## ATP1B2 (Sodium/potassium-transporting ATPase subunit beta-2), Bos taurus

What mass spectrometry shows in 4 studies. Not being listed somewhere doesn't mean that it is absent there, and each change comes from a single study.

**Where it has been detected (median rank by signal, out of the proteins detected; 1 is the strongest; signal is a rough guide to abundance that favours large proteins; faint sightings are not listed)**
- cerebral cortex  rank 420 of 1200 (1 study)
- arcuate nucleus  rank 2000 of 4300 (1 study)

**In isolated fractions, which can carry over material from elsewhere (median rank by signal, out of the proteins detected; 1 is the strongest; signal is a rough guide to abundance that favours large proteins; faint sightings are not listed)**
- rod outer segments, membranes  rank 18 of 2900 (1 study)

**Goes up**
- anterior pituitary gland of 21-week-old Angus heifer calves; high plane of nutrition vs moderate plane of nutrition: 1.7× (n=12)